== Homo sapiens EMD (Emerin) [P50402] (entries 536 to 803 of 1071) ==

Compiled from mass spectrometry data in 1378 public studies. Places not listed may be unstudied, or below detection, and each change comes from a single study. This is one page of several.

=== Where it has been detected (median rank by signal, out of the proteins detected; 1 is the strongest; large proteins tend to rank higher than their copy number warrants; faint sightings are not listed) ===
infrarenal aorta; rank 1000 of 2300 (1 study)
ovarian clear cell carcinoma cells; rank 1700 of 6100 (1 study)
cancer cell lines; rank 1800 of 6900 (2 studies, 1700 to 1900)
left ventricle; rank 1500 of 5000 (5 studies, 730 to 2100)
colorectal adenoma; rank 1600 of 5200 (2 studies, 1100 to 2000)
cardiac organoids; rank 1600 of 5200 (2 studies, 1400 to 1700)
ReN-derived astrocytes; rank 1000 of 2300 (1 study)
oral squamous cell carcinoma tissue; rank 900 of 1700 (1 study)
honeycomb cyst airway; rank 1300 of 3500 (1 study)
triple-negative breast cancer cells; rank 1000 of 2300 (1 study)
MelJuSo cells; rank 1500 of 5000 (2 studies, 870 to 2200)
myoblasts; rank 1100 of 2700 (2 studies, 1000 to 1200)
NCI-H1568 cells; rank 1800 of 7200 (1 study)
intestine; rank 1100 of 2400 (2 studies, 930 to 1200)
trigeminal ganglion; rank 1000 of 2300 (1 study)
cartilage chondrocytes; rank 1200 of 3100 (1 study)
subcutaneous adipose tissue; rank 1500 of 4800 (2 studies, 1200 to 1800)
prefrontal cortex; rank 2000 of 8500 (1 study)
bone marrow mesenchymal stem cells; rank 1400 of 4000 (3 studies, 800 to 1800)
Patu-T cells; rank 1200 of 2800 (1 study)
B-ALL cells; rank 940 of 1800 (1 study)
NIH:OVCAR-3 cells; rank 1600 of 4900 (1 study)
fibroblasts (Homo sapiens with human cytomegalovirus); rank 1800 of 6600 (1 study)
pancreas; rank 1300 of 3600 (6 studies, 680 to 1900)
AsPC-1 cells; rank 1400 of 4000 (3 studies, 1000 to 2500)
cardiac microtissue; rank 1300 of 3300 (1 study)
WM239A cells; rank 1900 of 7200 (1 study)
left atrial appendage; rank 1000 of 2200 (1 study)
iPSC-derived podocytes; rank 1300 of 3400 (1 study)
regulatory T cells; rank 1200 of 3100 (1 study)
kidney cortex; rank 1500 of 4600 (2 studies, 1400 to 1600)
CD4+CCR6+ T cells; rank 1600 of 5000 (1 study)
LS1034 cells; rank 2000 of 7900 (1 study)
Caki-1 cells; rank 1100 of 2300 (2 studies, 710 to 1500)
osteosarcoma cells; rank 1900 of 7100 (1 study)
skeletal muscle fibers; rank 1100 of 2300 (4 studies, 760 to 1200)
gastric tumor tissue immune cells; rank 920 of 1600 (1 study)
NALM-6 cells; rank 2100 of 8100 (1 study)
gingival epithelial cells; rank 770 of 1100 (1 study)
nasal mucosa; rank 1400 of 4000 (1 study)
NCI-H838 cells; rank 1300 of 3100 (1 study)
adipose-derived stem cells; rank 1300 of 3100 (1 study)
imBMEP-A cells; rank 1400 of 3500 (1 study)
cerebral cortex; rank 1700 of 5500 (5 studies, 1500 to 3200)
Hep3B2.1-7 cells; rank 1900 of 6600 (1 study)
CA1 region of hippocampus; rank 1700 of 5300 (1 study)
dental pulp stem cells; rank 1500 of 4400 (1 study)
CD3+ T cells; rank 1300 of 3100 (1 study)
podocytes; rank 1200 of 2700 (2 studies, 940 to 1400)
bone marrow stromal stem cells; rank 1400 of 3700 (1 study)
KURAMOCHI cells; rank 1700 of 5100 (1 study)
NCI-H929 cells; rank 2100 of 8500 (1 study)
MO3.13 cells; rank 960 of 1700 (3 studies, 440 to 1100)
induced neurons; rank 1800 of 5900 (5 studies, 960 to 2300)
KM12L4a cells; rank 1800 of 5600 (1 study)
AMO-1 cells; rank 1500 of 3900 (2 studies, 960 to 2000)
T-ALL cells; rank 1600 of 4800 (2 studies, 1100 to 2100)
RPTEC/TERT1 cells; rank 1400 of 3300 (2 studies, 1100 to 1600)
patient-derived glioblastoma cells; rank 1500 of 4100 (1 study)
lung alveoli; rank 970 of 1700 (1 study)
placenta barrier model; rank 2000 of 7000 (1 study)
Capan-2 cells; rank 1700 of 4900 (1 study)
intracellular in epithelial cells (Pseudomonas aeruginosa with Homo sapiens); rank 1500 of 4200 (1 study)
liver; rank 1600 of 4800 (18 studies, middle half 1300 to 2100)
alveoli; rank 890 of 1400 (1 study)
fibroblasts (Homo sapiens with Murine respirovirus); rank 2000 of 7300 (1 study)
AML cells; rank 1800 of 5800 (4 studies, 1200 to 3100)
motor cortex; rank 1300 of 3000 (1 study)
SUIT-2.028 cells; rank 1000 of 1700 (1 study)
keratinocytes; rank 1500 of 4100 (6 studies, 670 to 2200)
iPSC-derived neurons; rank 2000 of 6800 (6 studies, 1300 to 2300)
breast; rank 1600 of 4200 (4 studies, 640 to 2500)
esophageal epithelium; rank 1200 of 2500 (1 study)
HLE-B3 cells; rank 1600 of 4600 (1 study)
kidney; rank 1400 of 3600 (6 studies, 810 to 1800)
monocytes (Homo sapiens with Zika virus); rank 1300 of 2800 (1 study)
SET-2 cells; rank 1900 of 5900 (1 study)
Huh7 cells (Homo sapiens with SARS coronavirus); rank 1900 of 6500 (1 study)
urinary bladder; rank 1600 of 4600 (1 study)
UPMD2 cells; rank 1400 of 3200 (1 study)
CD34+ hematopoietic stem/progenitor cells; rank 2000 of 7000 (1 study)
prostate tumor xenograft; rank 940 of 1500 (1 study)
293T cells (Homo sapiens with Severe acute respiratory syndrome coronavirus 2); rank 2100 of 7600 (1 study)
thymus; rank 1300 of 3100 (1 study)
right atrial appendage; rank 1500 of 3900 (1 study)
HFFF-TERT fibroblasts (Homo sapiens with Human betaherpesvirus 5); rank 2000 of 7000 (2 studies, 1800 to 2300)
low-grade serous ovarian carcinoma cell lines; rank 1800 of 5500 (1 study)
AGS cells; rank 1800 of 5300 (3 studies, 1500 to 1800)
alveolar type 2 epithelial cells; rank 1200 of 2600 (1 study)
hippocampus; rank 1700 of 4800 (3 studies, 1600 to 2100)
Ramos cells; rank 1700 of 4500 (5 studies, 1200 to 2400)
intestinal organoid monolayers (Homo sapiens with microbial community); rank 2000 of 6300 (1 study)
mature scar; rank 930 of 1400 (1 study)
H9 embryonic stem cells; rank 1700 of 4600 (1 study)
OCI-AML2 cells; rank 1800 of 5200 (2 studies, 1300 to 2300)
LNCaP-abl cells; rank 1100 of 1900 (1 study)
iPSC-derived macrophages; rank 1700 of 4500 (4 studies, 1200 to 2200)
293T cells; rank 1800 of 5400 (2 studies, 1500 to 2100)
sonicate fluid; rank 1300 of 2700 (1 study)
RPE1 cells; rank 1400 of 3000 (5 studies, 800 to 1700)
pancreatic tumor stroma; rank 1100 of 1900 (1 study)
N/TERT keratinocytes; rank 1700 of 4700 (1 study)
VL-17A cells; rank 2000 of 6100 (1 study)
skeletal muscle; rank 1400 of 3100 (8 studies, middle half 1200 to 1600)
skin-derived mast cells; rank 1600 of 4100 (1 study)
type 1 skeletal muscle fibers; rank 1100 of 1900 (1 study)
naive T cells; rank 1900 of 5400 (1 study)
skeletal muscle myotubes; rank 1500 of 3400 (2 studies, 1000 to 1900)
kidney organoids; rank 1600 of 3800 (2 studies, 1400 to 1800)
bone marrow plasma cells; rank 1800 of 4900 (2 studies, 1000 to 2600)
OV81.2 cells; rank 2200 of 7200 (1 study)
WM-266-4 cells; rank 1300 of 2500 (1 study)
Huh7 cells (Homo sapiens with Severe acute respiratory syndrome coronavirus 2); rank 2000 of 5900 (2 studies, 1200 to 2700)
cortical neurons; rank 1200 of 2200 (1 study)
KG-1a cells; rank 2000 of 6000 (1 study)
Ewing sarcoma cells; rank 2200 of 7300 (1 study)
Flp-In 293 cells; rank 2300 of 7700 (1 study)
iPSC-derived cardioids; rank 1800 of 4600 (1 study)
DAOY cells; rank 2000 of 5900 (2 studies, 1500 to 2600)
Caki-2 cells; rank 1500 of 3300 (1 study)
infected red blood cells (Plasmodium falciparum with Homo sapiens); rank 1100 of 1900 (1 study)
iPSC-derived neural cells; rank 2400 of 8300 (1 study)
PL45 cells; rank 1300 of 2500 (1 study)
BPH1 cells; rank 1000 of 1600 (1 study)
paraganglioma; rank 1600 of 3500 (1 study)
visceral adipose tissue; rank 1300 of 2400 (2 studies, 1100 to 1500)
RC-K8 cells; rank 2300 of 7800 (1 study)
iPSC-derived endothelial cells; rank 2200 of 6700 (1 study)
ascending colon; rank 1300 of 2300 (1 study)
D283 Med cells; rank 2600 of 9600 (1 study)
left atrium; rank 2000 of 5300 (1 study)
epidermis of skin equivalent; rank 1600 of 3700 (1 study)
2102Ep cells; rank 1500 of 3200 (1 study)
bone marrow mesenchymal progenitor cells; rank 1600 of 3500 (1 study)
SW1463 cells; rank 2500 of 8600 (1 study)
brainstem; rank 1700 of 4000 (1 study)
hepatocytes; rank 1800 of 4300 (6 studies, 1400 to 2100)
HFFF2 cells (Homo sapiens with Human betaherpesvirus 5); rank 2200 of 6800 (1 study)
B cells; rank 1500 of 2900 (3 studies, 610 to 2400)
iris; rank 1400 of 2800 (1 study)
HepG2 cells; rank 2100 of 5800 (21 studies, middle half 1500 to 2400)
ACHN cells; rank 1600 of 3400 (1 study)
occipital artery; rank 1800 of 4200 (1 study)
conventional CD4+ T cells; rank 1500 of 3000 (1 study)
anterior lens capsule; rank 2000 of 5500 (1 study)
CD8+ T cell clones; rank 1500 of 2800 (1 study)
lymph node; rank 1200 of 2000 (1 study)
nasal epithelium ALI culture; rank 1800 of 4300 (1 study)
pancreatic duct-like organoids; rank 2000 of 5200 (2 studies, 1900 to 2000)
CHLA-266 cells; rank 1400 of 2700 (1 study)
NCI-H1650 cells; rank 1600 of 3300 (1 study)
enteroids; rank 2200 of 6300 (1 study)
MM.1S cells; rank 2100 of 5600 (8 studies, middle half 1600 to 2400)
amnion; rank 1300 of 2100 (1 study)
HepAD38 cells; rank 1900 of 4400 (1 study)
colorectal tumor; rank 1800 of 4000 (5 studies, 1100 to 2000)
type 2 skeletal muscle fibers; rank 1200 of 1900 (1 study)
pleura; rank 2100 of 5500 (1 study)
T2 cells; rank 1900 of 4700 (1 study)
colon mucosa; rank 1800 of 4200 (3 studies, 1800 to 2000)
CFPAC-1 cells; rank 1400 of 2300 (1 study)
intermediate monocytes; rank 1800 of 4100 (1 study)
SW48 cells; rank 1700 of 3400 (1 study)
CD34+ bone marrow cells; rank 1800 of 4100 (1 study)
A431/CCKBR cells; rank 1700 of 3500 (1 study)
naive pluripotent stem cells; rank 1900 of 4300 (1 study)
cultured adipocytes; rank 2200 of 6000 (1 study)
SGBS preadipocytes; rank 1500 of 2600 (1 study)
nasal epithelium ALI culture (Homo sapiens with Severe acute respiratory syndrome coronavirus 2); rank 1900 of 4300 (1 study)
umbilical cord blood; rank 1400 of 2200 (1 study)
glioblastoma tumor; rank 1600 of 3100 (1 study)
blood neutrophils; rank 1800 of 4000 (5 studies, 1200 to 3400)
macrophages; rank 1800 of 3600 (2 studies, 1600 to 1900)
Burkitt lymphoma tumor; rank 2000 of 4900 (1 study)
Purkinje cells; rank 1700 of 3400 (1 study)
monocyte-derived dendritic cells; rank 1400 of 2100 (1 study)
VM-Cub-1 cells; rank 1400 of 2400 (1 study)
melanoma; rank 2500 of 7300 (3 studies, 880 to 3300)
temporal artery; rank 1900 of 4200 (1 study)
Ishikawa cells; rank 2200 of 5400 (2 studies, 1400 to 3000)
giant cell tumor of bone cells; rank 2500 of 7000 (1 study)
BT12 cells; rank 1500 of 2400 (1 study)
TEX cells; rank 2500 of 6800 (1 study)
peripheral blood leukocytes; rank 1900 of 4100 (1 study)
retinal pigment epithelium; rank 2600 of 7100 (1 study)
primary hepatocytes; rank 2200 of 5400 (2 studies, 1900 to 2500)
dentate gyrus; rank 2100 of 4900 (1 study)
JeKo-1 cells; rank 2300 of 5500 (1 study)
CCRF-CEM cells; rank 1900 of 3600 (1 study)
dermal microvascular endothelial cells; rank 2500 of 6700 (2 studies, 970 to 4000)
brain; rank 2100 of 4900 (4 studies, 770 to 3200)
osteoblasts; rank 2600 of 7100 (1 study)
peripheral blood leukemia cells; rank 2300 of 5600 (3 studies, 2100 to 2300)
parietal cortex; rank 1900 of 3700 (1 study)
fibroblastic foci; rank 1600 of 2700 (1 study)
hepatocyte spheroids; rank 1800 of 3400 (2 studies, 1600 to 2000)
HepaRG cells; rank 1500 of 2400 (1 study)
iPSC-derived neuronal cells; rank 2800 of 7600 (1 study)
LUHMES cells; rank 2200 of 4700 (2 studies, 2100 to 2200)
1411H cells; rank 1500 of 2100 (1 study)
SEM cells; rank 2900 of 8100 (1 study)
SU-DIPGXIII cells; rank 1600 of 2600 (1 study)
Huh7 cells (Homo sapiens with MERS coronavirus); rank 2700 of 6900 (1 study)
SUP-T1 cells; rank 1700 of 2700 (2 studies, 1400 to 1900)
thrombus; rank 1600 of 2300 (1 study)
AML blasts; rank 2500 of 5800 (2 studies, 2000 to 3000)
neutrophils; rank 2100 of 4100 (2 studies, 1600 to 2600)
muscle-tendon tissue; rank 1800 of 3000 (1 study)
92-1 cells; rank 1800 of 2900 (1 study)
differentiated neural progenitor cells; rank 2600 of 5900 (1 study)
high-grade glioma; rank 2000 of 3500 (2 studies, 1500 to 2400)
teratoma; rank 2000 of 3400 (1 study)
MOLT-16 cells; rank 1900 of 3400 (1 study)
skin mast cells; rank 1800 of 2900 (1 study)
stem cell-derived cerebral organoids; rank 2500 of 5600 (1 study)
organotypic epidermis; rank 2800 of 6700 (1 study)
peripheral blood AML blasts; rank 2500 of 5500 (1 study)
embryoid bodies; rank 2900 of 7200 (1 study)
ileum; rank 2100 of 3500 (1 study)
iPSC-derived microglia; rank 2900 of 6700 (2 studies, 2700 to 3000)
carotid atherosclerotic plaque; rank 2300 of 4400 (1 study)
HPB-ALL cells; rank 2000 of 3200 (1 study)
PEER cells; rank 2100 of 3400 (1 study)
luminal progenitor cells; rank 2700 of 5800 (1 study)
3D bone model; rank 2100 of 3300 (1 study)
white matter; rank 2100 of 3600 (3 studies, 1700 to 2700)
MKL-1 cells (Homo sapiens with Merkel cell polyomavirus); rank 2200 of 3900 (1 study)
P12-ICHIKAWA cells; rank 2100 of 3300 (1 study)
adipose tissue mast cells; rank 2000 of 3000 (1 study)
WaGa cells (Homo sapiens with Merkel cell polyomavirus); rank 2300 of 4200 (1 study)
bronchoalveolar lavage fluid; rank 2500 of 4600 (1 study)
HSB-2 cells; rank 2200 of 3300 (1 study)
pancreatic stellate cells; rank 2400 of 4200 (1 study)
hematopoietic stem cells; rank 2200 of 3500 (1 study)
C3A cells; rank 2200 of 3400 (1 study)
frontal cortex; rank 2700 of 5300 (2 studies, 2100 to 3400)
OVCAR-8 cells; rank 3000 of 6300 (2 studies, 2100 to 3900)
ALL-SIL cells; rank 2200 of 3300 (1 study)
urothelial cells (Homo sapiens with BK polyomavirus); rank 3400 of 7500 (1 study)
OCI-Ly1 cells; rank 3500 of 7900 (1 study)
urothelial cells; rank 3400 of 7500 (1 study)
SiHa cells (Homo sapiens with Human papillomavirus type 16); rank 2500 of 3900 (1 study)
HCC1937 cells; rank 2600 of 4100 (1 study)
HFF cells infected with parasites (Toxoplasma gondii with Homo sapiens); rank 2600 of 4000 (1 study)
occipital cortex; rank 2600 of 3800 (1 study)
JJN-3 cells; rank 3900 of 8400 (1 study)
LM2 cells; rank 3700 of 7400 (1 study)
cervical squamous cell carcinoma cells; rank 3400 of 6300 (1 study)
intestinal epithelial cell monolayers; rank 3300 of 5500 (1 study)
renal proximal tubular epithelial cells (Homo sapiens with BK polyomavirus); rank 3900 of 7500 (1 study)
U1 cells (Homo sapiens with Human immunodeficiency virus 1); rank 3600 of 6400 (1 study)
HFFF-TERT fibroblasts (Homo sapiens with human cytomegalovirus); rank 3500 of 5800 (1 study)
renal proximal tubular epithelial cells; rank 4100 of 7500 (1 study)
2-cell embryo; rank 3700 of 6100 (1 study)
choroid plexus organoids; rank 4100 of 6300 (1 study)
mammary xenograft tumor (Homo sapiens with Mus musculus); rank 5300 of 8300 (1 study)

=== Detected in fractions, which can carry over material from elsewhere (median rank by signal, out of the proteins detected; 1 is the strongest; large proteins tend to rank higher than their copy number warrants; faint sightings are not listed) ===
HEK293T cells, REEP5-positive ER membrane vesicles; rank 58 of 3700 (1 study)
HEK293T cells, SEC61b-positive ER membrane vesicles; rank 41 of 1700 (1 study)
IMR-90 cells, insoluble fraction; rank 140 of 7300 (1 study)
MDA-MB-231 cells, membranes; rank 200 of 4300 (1 study)
glioblastoma cells, mitochondria-associated membranes; rank 300 of 7500 (1 study)
pancreatic cancer cell lines, nucleus; rank 180 of 2800 (1 study)
HEK293 cells, exported nanoparticle-condensate complexes; rank 180 of 2500 (1 study)
NCI-H358 tumoroids, extracellular matrix extract; rank 190 of 2500 (1 study)
K562 cells, mitochondria insoluble fraction; rank 200 of 2700 (1 study)
stomach, ultrafiltrate below 10 kDa; rank 170 of 1700 (1 study)
HEK293F cells, microsomes; rank 240 of 3500 (1 study)
foreskin fibroblasts, nucleus; rank 280 of 4500 (1 study)